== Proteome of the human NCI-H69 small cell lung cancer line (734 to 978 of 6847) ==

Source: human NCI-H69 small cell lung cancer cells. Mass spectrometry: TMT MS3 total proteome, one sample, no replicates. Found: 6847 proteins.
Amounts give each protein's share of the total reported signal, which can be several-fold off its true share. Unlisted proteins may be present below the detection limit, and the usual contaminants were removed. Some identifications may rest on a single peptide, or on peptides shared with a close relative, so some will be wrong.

rank,symbol,abundance (%)
734,POP1,0.032
735,POLR1G,0.032
736,VDAC2,0.032
737,BCLAF1,0.032
738,SUGT1,0.032
739,SELENBP1,0.032
740,PCID2,0.032
741,HDAC2,0.032
742,PSMD1,0.032
743,RPL13,0.032
744,UBE2O,0.032
745,UBA2,0.032
746,RAB2A,0.032
747,TMEM263,0.032
748,LIG1,0.032
749,DDX3Y,0.032
750,ELAVL2,0.032
751,SEC31A,0.032
752,PRDX3,0.032
753,MRPL39,0.032
754,QARS1,0.032
755,H1-2,0.032
756,AHCY,0.032
757,TMT1A,0.032
758,KIF2A,0.032
759,PSMD11,0.032
760,TMED10,0.032
761,CPT2,0.032
762,FTSJ3,0.032
763,NOP56,0.032
764,USP48,0.032
765,NIFK,0.032
766,NANS,0.032
767,CNPY3,0.032
768,SKIC3,0.031
769,ERC1,0.031
770,RBM12B,0.031
771,SERGEF,0.031
772,MSH2,0.031
773,RPS24,0.031
774,CAPN1,0.031
775,CSNK2A1,0.031
776,SREK1,0.031
777,SLC25A31,0.031
778,CNDP2,0.031
779,FECH,0.031
780,ANP32B,0.031
781,CSDE1,0.031
782,MRPL58,0.031
783,TOX4,0.031
784,PHB1,0.031
785,UBR7,0.031
786,CHD7,0.031
787,PPM1G,0.031
788,RPL29,0.031
789,KHDRBS1,0.031
790,NDUFS8,0.031
791,USP5,0.031
792,PPIF,0.031
793,PEBP1,0.031
794,CLTB,0.031
795,PALM2AKAP2,0.031
796,UFD1,0.03
797,H1-0,0.03
798,LRBA,0.03
799,PFKM,0.03
800,JPT1,0.03
801,MDC1,0.03
802,FAM91A1,0.03
803,CUL4A,0.03
804,SAFB,0.03
805,RCOR3,0.03
806,UGGT1,0.03
807,SOD1,0.03
808,SLC29A1,0.03
809,RAB1A,0.03
810,ASCC3,0.03
811,NDUFS7,0.03
812,GMDS,0.03
813,MTX2,0.03
814,AP3B1,0.03
815,SRPK2,0.03
816,ADH1C,0.03
817,U2SURP,0.03
818,ANLN,0.03
819,NSUN2,0.03
820,POLD1,0.03
821,MTREX,0.03
822,TRIP11,0.03
823,TXLNA,0.03
824,RBM12,0.03
825,RPS8,0.03
826,KHDRBS3,0.03
827,PTGES2,0.03
828,ATP2B2,0.03
829,ENAH,0.03
830,DNAJB1,0.03
831,RPS6KA2,0.03
832,GNL2,0.03
833,WDR1,0.03
834,RPL8,0.03
835,PDK3,0.03
836,RPSA,0.03
837,SNX1,0.03
838,PSMD3,0.03
839,TMED2,0.03
840,HDHD5,0.03
841,MRE11,0.03
842,ROCK1,0.03
843,POF1B,0.03
844,RPL31,0.029
845,SPRYD4,0.029
846,PRPF6,0.029
847,VPS13C,0.029
848,NOC2L,0.029
849,MORC2,0.029
850,MRPL3,0.029
851,ATP1B1,0.029
852,TAGLN3,0.029
853,SLIRP,0.029
854,TIMM21,0.029
855,ECT2,0.029
856,PFKL,0.029
857,PHF3,0.029
858,NUP85,0.029
859,DUSP23,0.029
860,RABL6,0.029
861,METAP1,0.029
862,HACD3,0.029
863,EIF1AY,0.029
864,IMPA1,0.029
865,RPS9,0.029
866,EIF3G,0.029
867,GRWD1,0.029
868,B3GLCT,0.029
869,DNAJB11,0.029
870,NONO,0.029
871,SF3A1,0.029
872,RECQL,0.029
873,NAA25,0.029
874,PPWD1,0.029
875,SLC16A3,0.029
876,NUP210,0.029
877,ELAVL1,0.029
878,SCP2,0.029
879,KLC4,0.029
880,CPSF2,0.029
881,RAC1,0.029
882,TRA2B,0.029
883,PPP1CB,0.029
884,GNA13,0.029
885,KARS1,0.029
886,ALDH9A1,0.029
887,NAPA,0.029
888,BDH1,0.029
889,POGZ,0.029
890,POLD3,0.029
891,ARHGEF1,0.029
892,SYAP1,0.029
893,NUDT21,0.029
894,TFAM,0.029
895,CCNB1,0.029
896,UNC13B,0.029
897,MRPL12,0.029
898,HNRNPH3,0.029
899,GATAD2A,0.029
900,PPP6C,0.029
901,BAZ1A,0.029
902,RBM27,0.029
903,CDC42BPB,0.029
904,OARD1,0.029
905,RIF1,0.029
906,DECR1,0.029
907,EEA1,0.029
908,WNK1,0.029
909,TM9SF4,0.028
910,GDI2,0.028
911,RPS13,0.028
912,USP14,0.028
913,MYO1E,0.028
914,SIN3A,0.028
915,DBNL,0.028
916,TUBA4A,0.028
917,RPS20,0.028
918,C1QBP,0.028
919,NDUFS4,0.028
920,SCRIB,0.028
921,RAB11B,0.028
922,ACADVL,0.028
923,PRPF4,0.028
924,PDCD5,0.028
925,COX5B,0.028
926,XPNPEP1,0.028
927,GOLGB1,0.028
928,CENPH,0.028
929,IDI1,0.028
930,MYDGF,0.028
931,TMEM70,0.028
932,DLST,0.028
933,CRIP2,0.028
934,RPL5,0.028
935,CUL1,0.028
936,HNRNPDL,0.028
937,DCTPP1,0.028
938,TFCP2,0.028
939,H1-10,0.028
940,HEATR1,0.028
941,ATIC,0.028
942,LTN1,0.028
943,RNASEH2A,0.028
944,SUB1,0.028
945,SCAI,0.028
946,ZRANB2,0.028
947,CKMT1A,0.028
948,CLPP,0.028
949,DBN1,0.028
950,MRPL49,0.028
951,CDC37,0.028
952,PNISR,0.028
953,ST14,0.028
954,POLR2H,0.028
955,EDF1,0.028
956,TMOD2,0.028
957,GFM1,0.028
958,RPL24,0.028
959,PPME1,0.028
960,BCL2L2,0.027
961,NUF2,0.027
962,MYO5B,0.027
963,ARHGDIA,0.027
964,XRCC1,0.027
965,SLC25A22,0.027
966,RPS7,0.027
967,AACS,0.027
968,PDXP,0.027
969,HEBP2,0.027
970,NAT10,0.027
971,SAMHD1,0.027
972,RBM28,0.027
973,RRP15,0.027
974,RPL38,0.027
975,VDAC3,0.027
976,RPL21,0.027
977,KIF1A,0.027
978,NDUFA4,0.027